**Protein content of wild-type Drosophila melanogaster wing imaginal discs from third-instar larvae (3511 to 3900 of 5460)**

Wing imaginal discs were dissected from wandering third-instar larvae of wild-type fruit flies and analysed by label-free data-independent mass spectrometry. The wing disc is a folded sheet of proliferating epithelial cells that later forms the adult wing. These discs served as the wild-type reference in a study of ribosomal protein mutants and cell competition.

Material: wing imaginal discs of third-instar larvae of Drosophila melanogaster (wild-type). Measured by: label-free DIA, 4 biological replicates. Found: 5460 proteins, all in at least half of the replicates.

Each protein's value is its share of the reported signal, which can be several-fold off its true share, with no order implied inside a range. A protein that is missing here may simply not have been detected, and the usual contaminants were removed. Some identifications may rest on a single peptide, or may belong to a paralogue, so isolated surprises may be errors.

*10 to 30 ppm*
ATP binding cassette subfamily B member 7, isoform A (ABCB7); Protein Abitram (abitram); Acyl-coenzyme A oxidase (Acox57D-p); Acid phosphatase 1, isoform B (Acph-1); AarF domain-containing kinase 1 (Adck1); Adiponectin receptor protein (AdipoR); Apoptosis-linked gene-2 (Alg-2); ALG1, chitobiosyldiphosphodolichol beta-mannosyltransferase (Alg1); Alhambra, isoform P (Alh); alkaline phosphatase (Alp1); alpha-1,2-Mannosidase (alpha-Man-Ib); BOS complex subunit TMEM147 (anon-35Fc); LD13611p (anon-EST:Posey113); Uncharacterized protein, isoform E (anon-EST:Posey170); LD28380p (anon-WO0140519.52); E3 ubiquitin-protein ligase ariadne-1 (ari-1); Arginine methyltransferase 8 (Art8).
Artemis, isoform B (Arts); ArfGAP with SH3 domain, ANK repeat and PH domain-containing protein (Asap); Histone-lysine N-methyltransferase ash1 (ash1); asparagine--tRNA ligase (AsnRS-m); AT-rich binding protein (ATbp); Arginyl-tRNA--protein transferase 1 (Ate1); non-specific serine/threonine protein kinase (Atg1); Autophagy-related protein 9 (Atg9); ATPase H(+)-transporting accessory protein 2 (ATP6AP2); Az2 (az2); Barrier-to-autointegration factor (baf); Beta-alanine transporter (Balat); Bardet-Biedl syndrome 1 (BBS1); Beta-1,4-N-acetylgalactosaminyltransferase (beta4GalNAcTB); Beta-glucuronidase (betaGlu); Optomotor-blind protein (bi); 7SK snRNA methylphosphate capping enzyme bin3 (bin3).
BIP1 protein (bip1); Blown fuse, isoform A (blow); Exostosin-3 (botv); Regulator of MON1-CCZ1 complex (Bulli); Protein bunched, class 2/F/G isoform (bun/Asx); C11.1, isoform A (c11.1); Cadherin 74A, isoform A (Cad74A); Carbonic anhydrase (CAH9); Protein cappuccino (capu); Peripheral plasma membrane protein CASK (CASK); Vacuolar fusion protein CCZ1 homolog (Ccz1); Cyclin-dependent kinase 4, isoform A (Cdk4); Cyclin-dependent kinase 9 (Cdk9); Ced-12 (Ced-12); Centaurin beta 1A (CenB1A); Centrosomal protein 135kDa, isoform B (Cep135); CXXC-type zinc finger protein 1 (Cfp1).
Glutathione S-transferase C-terminal domain-containing protein homolog (CG10428); Uncharacterized protein, isoform D (CG12604); Uncharacterized protein, isoform A (CG12822-PA); WD repeat-containing protein 55 homolog (CG14722); ATPase ASNA1 homolog (CG1598); GH15549p (CG1809); Uncharacterized protein, isoform K (CG18490); WD repeat-containing protein 44 (CG31035); Uncharacterized protein, isoform H (CG32689); Nudix hydrolase domain-containing protein (CG4098-PA); LD12377p (CG5253); LD12611p (CG5340); C-mannosyltransferase dpy-19 homolog (CG6659); Nonsense-mediated mRNA decay factor SMG8 (CG6729); LD35981p (cg6961); Dehydrogenase/reductase SDR family protein 7-like (CG7601); Ubiquitin-conjugating enzyme E2 S (CG8188).
CWF19-like protein 2 homolog (CG9213); UPF0389 protein CG9231 (CG9231); Metaxin-1 homolog (CG9393); LP11564p (CG9545); Elongation of very long chain fatty acids protein (CG9798); Coiled-coil-helix-coiled-coil-helix domain containing 3 (Chchd3); Zinc finger protein chinmo (chinmo); Protein charlatan (chn); Histone H3-like centromeric protein cid (cid); Cdc42-interacting protein 4, isoform B (Cip4); Connector enhancer of KSR protein CNK (cnk); Conserved oligomeric Golgi complex subunit 2 (Cog2); Conserved oligomeric Golgi complex subunit 4 (Cog4); Rho GTPase-activating protein conundrum (conu); Acid labile subunit (conv); Cytochrome c oxidase subunit 5A, mitochondrial (COX5A); Cellular repressor of E1A-stimulated genes, isoform A (CREG).
COP9 signalosome complex subunit 5 (CSN5); COP9 signalosome complex subunit 7 (CSN7); G2/mitotic-specific cyclin-B3 (CycB3); Probable cytochrome P450 6d4 (Cyp6d4); Cyclope, isoform A (cype); Curly Su (cysu); Endoribonuclease Dcr-1 (Dcr-1); Deformed epidermal autoregulatory factor 1 (Deaf1); Dilute class unconventional myosin, isoform C (didum); Uncharacterized protein, isoform A (Dmc1); Uncharacterized protein (Dmel\CG10011); RE56218p (Dmel\CG10195); Uncharacterized protein, isoform A (Dmel\CG10254); RE57120p (Dmel\CG10465); Uncharacterized protein, isoform G (Dmel\CG10543); Ankyrin repeat domain-containing protein 54 (Dmel\CG10809); CRAL-TRIO domain-containing protein (Dmel\CG11550).
GH08125p (Dmel\CG11808); LD16635p (Dmel\CG11927); Uncharacterized protein, isoform A (Dmel\CG11929); RH22148p (Dmel\CG12025); SD08447p (Dmel\CG12155); LD32974p (Dmel\CG12253); Uncharacterized protein, isoform E (Dmel\CG12814); LD08826p (Dmel\CG12935); AT02038p (Dmel\CG13088); CCDC66 domain-containing protein (Dmel\CG13251); RE67859p (Dmel\CG14450); RE29678p (Dmel\CG14572); LD26442p (Dmel\CG14650); LD28447p (Dmel\CG14657); GM08392p (Dmel\CG14711); aminoacyl-tRNA hydrolase (Dmel\CG14903); RE68649p (Dmel\CG14966).
FI04476p (Dmel\CG15111); Uncharacterized protein, isoform C (Dmel\CG15160); FI21110p1 (Dmel\CG15747); FI05221p (Dmel\CG15814); Calcineurin-like phosphoesterase domain-containing protein (Dmel\CG16717); Uncharacterized protein, isoform L (Dmel\CG1674); FI07217p (Dmel\CG16787); DnaJ homolog subfamily C member 17 (Dmel\CG17187); Histidine protein methyltransferase 1 homolog (Dmel\CG17219); Mitochondrial potassium channel ATP-binding subunit (Dmel\CG1824); Pyridoxal phosphate homeostasis protein (Dmel\CG1983); CG2124 (Dmel\CG2124); Uncharacterized protein, isoform D (Dmel\CG2698); FI01014p (Dmel\CG3065); Uncharacterized protein, isoform A (Dmel\CG3164); Uncharacterized protein (Dmel\CG32176); Uncharacterized protein (Dmel\CG33643).
tRNA N(3)-methylcytidine methyltransferase (Dmel\CG34195); Phosphatidylinositol-3-phosphate phosphatase (Dmel\CG3632); Isochorismatase domain-containing protein 1 (Dmel\CG3663); Uncharacterized protein, isoform D (Dmel\CG3744); RE54691p (Dmel\CG3803); LD42868p (Dmel\CG4041); GH15104p1 (Dmel\CG42307); gamma-glutamylcyclotransferase (Dmel\CG4306); Uncharacterized protein, isoform A (Dmel\CG4360); Acyl-coenzyme A oxidase (Dmel\CG4586); Short-chain specific acyl-CoA dehydrogenase, mitochondrial (Dmel\CG4860); GH25158p (Dmel\CG5399); BRCA1-associated protein (Dmel\CG5555); FI11325p (Dmel\CG5567); Protein VAC14 homolog (Dmel\CG5608); Uncharacterized protein, isoform A (Dmel\CG5877); GH23390p (Dmel\CG6028).
Uncharacterized protein, isoform A (Dmel\CG6163); Replication termination factor 2 (Dmel\CG6443); Uncharacterized protein, isoform C (Dmel\CG6454); GH09339p (Dmel\CG6654); CBF1-interacting co-repressor CIR N-terminal domain-containing protein (Dmel\CG6843); Smr domain-containing protein (Dmel\CG7139); RE17389p (Dmel\CG7239); LD12115p (Dmel\CG7289); Protein FAM91A1 (Dmel\CG7600); Uncharacterized protein, isoform A (Dmel\CG8034); LD35843p (Dmel\CG8187); RE10908p (Dmel\CG8613); RE67001p (Dmel\CG9171); RE31520p (Dmel\CG9667); RE04467p (Dmel\CG9782); FI17510p1 (Dmel\CG9917); RE16337p (Dmel\CG9921).
GM01939p (Dmel\CG9992); DNA ligase (DNAlig3); Tyrosine-protein kinase Drl (drl); Cell adhesion molecule Dscam1 (Dscam1); Double parked, isoform A (dup); Dihydrouridine synthase 2, isoform A (Dus2); Enhancer of polycomb-like protein (E(Pc)); Echinus splice form 3 (ec); Ecdysone receptor (EcR); Thioredoxin domain-containing protein 17 (EG:140G11.5); Enhanced level of genomic instability 1 (elg1); ER membrane protein complex subunit 4 (EMC4); Endosulfine, isoform A (endos); Uridylate-specific endoribonuclease EndoU (EndoU); RNA helicase (EP(2)2054); Epidermal growth factor receptor pathway substrate clone 15, isoform A (Eps-15); Endoplasmic reticulum protein 44, isoform A (ERp44).
Ecotropic viral integration site 5 ortholog (Evi5); Fumarylacetoacetase (Faa); Fanconi anemia group I protein homolog (Fanci); GH02866p (Fbxo42); Fidgetin-like protein 1 (Fign); Farnesyl pyrophosphate synthase (Fpps); Protein FRG1 homolog (FRG1); Formin-like protein (Frl); Frizzled (fz); YEATS domain-containing protein 4 (Gas41); Glutamyl-tRNA(Gln) amidotransferase subunit B, mitochondrial (GatB); histone acetyltransferase (Gcn5); Germ cell nuclear acidic protein (Gcna); Golgi-localized, gamma-adaptin ear containing, ARF binding protein (Gga); FI21235p1 (gi23171351); Glia maturation factor (GMF); Gram-negative bacteria-binding protein 1 (GNBP1).
Rho GTPase-activating protein Graf (Graf); Serine protease grass (grass); Transcription factor grauzone (grau); Gamma-tubulin complex component (Grip128); Trafficking protein particle complex subunit 11 (gry); Wiskott-Aldrich syndrome protein family member (gukh); Hadley, isoform B (hdly); UbiA prenyltransferase domain-containing protein 1 homolog (heix); Heme oxygenase (Ho); Hepatocyte growth factor-regulated tyrosine kinase substrate (Hrs); Huntingtin, isoform A (htt); isoleucine--tRNA ligase (IleRS-m); Protein immune deficiency (imd); Protein inturned (in); Inhibitor of growth protein (Ing3); Chromatin-remodeling ATPase INO80 (Ino80); Kinase (Ipk2).
GEO08928p1 (Irbp18); Bifunctional arginine demethylase and lysyl-hydroxylase JMJD6 (JMJD6); Kank, isoform D (Kank); NF-kappa-B inhibitor-interacting Ras-like protein (kappaB-Ras); Katanin p80 WD40 repeat-containing subunit B1 (kat80); E3 ubiquitin-protein transferase MAEA (Kaz); Kinesin light chain (Klc); Kinesin-like protein at 31E, isoform A (Klp31E); Krueppel target at 95D, isoform A (KrT95D); ATP-dependent DNA helicase II subunit 2 (Ku80); Fat-like cadherin-related tumor suppressor homolog (kug); Lethal (2) k05819, isoform A (l(2)k05819); IP20706p (l(2)SH0542); U6 snRNA-associated Sm-like protein LSm8 (l(3)neo7); Lethal (3) persistent salivary gland 2 (l(3)psg2); L-2-hydroxyglutarate dehydrogenase, mitochondrial (L2HGDH); Protein Loquacious (loqs).
Vacuolar-sorting protein SNF8 (lsn); Mitotic spindle assembly checkpoint protein MAD2A (mad2); Protein masquerade (mas); Myoblast city, isoform B (mbc); Mediator of RNA polymerase II transcription subunit 26 (MED26); Mediator of RNA polymerase II transcription subunit 4 (MED4); Misexpression suppressor of ras 4, isoform A (MESR4); Alpha-1,3-mannosyl-glycoprotein 2-beta-N-acetylglucosaminyltransferase (Mgat1); Calcium uptake protein 1 homolog, mitochondrial (MICU1); Mitochondrial translation initiation factor 3, isoform C (mIF3); Dual specificity protein phosphatase MPK-4 (MKP-4); Dual specificity protein phosphatase Mpk3 (Mkp3); RING-type E3 ubiquitin transferase (Mkrn1); Mitochondrial ribonuclease P catalytic subunit (mldr); UDP-N-acetylglucosamine diphosphorylase (mmy); Menin (Mnn1); Modular serine protease (modSP).
Myopic (mop); Monopolar spindle 1, isoform B (Mps1); General transcription factor IIH subunit 4 (mrn); 39S ribosomal protein L30, mitochondrial (mRpL30); Large ribosomal subunit protein bL33m (mRpL33); 39S ribosomal protein L46, mitochondrial (mRpL46); Small ribosomal subunit protein uS10m (mRpS10); Mitochondrial ribosomal protein S2 (mRpS2); Mitochondrial ribosomal protein S23 (mRpS23); Ribosome-releasing factor 2, mitochondrial (mRRF2); LD32040p (msb1l); NADH-ubiquinone oxidoreductase chain 1 (mt:ND1); Probable G-protein coupled receptor Mth-like 3 (mthl3/mthl4); Diphosphomevalonate decarboxylase (Mvd); Protein Dr1 (NC2beta); Nuclear receptor coactivator 6, isoform F (Ncoa6); NADH dehydrogenase (ubiquinone) 23 kDa subunit (ND-23).
neo; Kinesin-like protein Nod (nod); Ubiquitin carboxyl-terminal hydrolase nonstop (not); Niemann-Pick type C-1a, isoform A (Npc1a); 5' nucleotidase A, isoform A (Nt5a); 5' nucleotidase B, isoform G (Nt5b); Alpha N-terminal protein methyltransferase 1 (Ntmt); Nuclear pore complex protein Nup58 (Nup58); Odorant-binding protein 44a, isoform A (Obp44a); GEO07581p1 (Obp83g); Over compensating males, isoform A (ocm); EG:86E4.5 protein (Ocrl); Adaptor protein complex AP-3 small chain sigma3 (or); Origin recognition complex subunit 2 (Orc2); GH26007p (Ostm1); SD01637p (Paip1); Delta-aminolevulinic acid dehydratase (Pbgs).
GM14286p (Pdp); GH27120p (Pef); Eukaryotic translation initiation factor 2-alpha kinase (PEK); Probable prefoldin subunit 6 (Pfdn6); N-acetylgalactosaminyltransferase 6 (Pgant6/Pgant4); Peptidylglycine alpha-hydroxylating monooxygenase (Phm/phtm); 1-phosphatidylinositol 4-kinase (Pi4KIIIalpha); LD33695p (pins); Retinol-binding protein pinta (pinta); Transmembrane protein 11 homolog, mitochondrial (Pmi); DNA polymerase iota (PolI); DNA polymerase theta (PolQ); DNA-directed RNA polymerase III subunit RPC6 (Polr3F); Ribonuclease P protein subunit p29 (Pop4); RING-type E3 ubiquitin transferase (POSH); Serine/threonine-protein phosphatase 2B catalytic subunit 2 (Pp2B-14D/CanA1/CanA-14F); LD34192p (Pp2C1).
Palmitoyl-protein thioesterase 1 (Ppt1); Lysosomal thioesterase PPT2 homolog (Ppt2); Probable cGMP 3',5'-cyclic phosphodiesterase subunit delta (PrBP); Prominin-like protein (promL); LD13733p (Prosap); PDGF- and VEGF-receptor related, isoform J (Pvr); RE04047p (Q9VXA9); MICOS complex subunit MIC13 homolog QIL1 (QIL1); Sulfhydryl oxidase (Qsox1); FI07418p (Rab39); Rabaptin-5-associated exchange factor for Rab5 (Rabex-5); Rad17 (Rad17); DNA helicase (RecQ4); Protein real-time (retm); Regulator of gene activity (Rga); RNA helicase (Rhau); Zinc finger protein rotund (rn).
Sterol regulatory element-binding protein cleavage-activating protein (SCAP); Phospholipid scramblase (scramb2); Stardust, isoform G (sdt); IP18173p (Sec20); Methionine-R-sulfoxide reductase B1 (SelR); Salivary glue protein Sgs-4 (Sgs4); Schnurri, isoform F (shn); Sidestep V, isoform B (side-V); Serine--tRNA synthetase-like protein Slimp (Slimp); GEO11133p1 (SLIRP2); SET and MYND domain containing, arthropod-specific, member 9, isoform A (SmydA-9); LD36273p (sni); SD19533p (Snx16); Protein sister of odd and bowel (sob); Extracellular superoxide dismutase [Cu-Zn] (Sod3); Structural maintenance of chromosomes protein (sofe); Protein son of sevenless (Sos).
Protein split ends (spen); Uncharacterized protein, isoform B (SPH211); Serine protease inhibitor 28Dc (Spn28Dc); General transcription factor IIH subunit (Ssl1); LD31163p (ssp); Carboxy terminus of Hsp70-interacting protein (STUB1); Dihydropyrimidine dehydrogenase (su(r)); Protein suppressor 2 of zeste (Su(z)2); ATP-binding cassette sub-family C member Sur (Sur); LD44652p (sut1); TATA box-binding protein-associated factor RNA polymerase I subunit B (TAF1B); TBC1 domain family member 23 (TBC1D23); Tubulin-specific chaperone E (Tbce); non-specific serine/threonine protein kinase (Tcs5); Tequila, isoform G (teq); General transcription factor IIH subunit 1 (Tfb1); General transcription factor IIH subunit 3 (Tfb4).
General transcription factor IIE subunit 1 (TfIIEalpha); Aryl hydrocarbon receptor nuclear translocator homolog (tgo); Negative elongation factor D (TH1); Transmembrane protein 186 (Tmem186); Transmembrane protein 43 homolog (Tmem43); Tomosyn, isoform C (Tomosyn); DNA topoisomerase 3-alpha (Top3alpha); LD31235p (TORIP); Transformer-2 sex-determining protein (tra2); Trade embargo (trem); LD23779p (Tsc1); Tetraspanin (Tsp42Ef); Tyrosine--tRNA ligase, mitochondrial (TyrRS-m); Uridine-cytidine kinase (Uck); RH64870p (Ucp4A); FI06144p (UIP5); Protein unc-50 homolog (Unc50).
Ubiquitin carboxyl-terminal hydrolase (Usp8); FI21816p1 (Vdup1); LD26477p (Vostok); Vacuolar protein sorting-associated protein 16 homolog (Vps16A); Vacuolar protein sorting 20, isoform A (Vps20); Vacuolar protein sorting-associated protein 51 homolog (Vps51); Verprolin 1, isoform G (Vrp1); Serendipity locus protein H-1 (wdn); GH12955p (Wdr81); Dolichyl-phosphate beta-glucosyltransferase (wol); GEO05642p1 (wrm1); Xe7, isoform A (Xe7); N-terminal kinase-like protein (yata); Craniofacial development protein 1 (Yeti); Zinc/iron regulated transporter-related protein 102B, isoform E (Zip102B); Zinc finger protein ZIPIC (ZIPIC).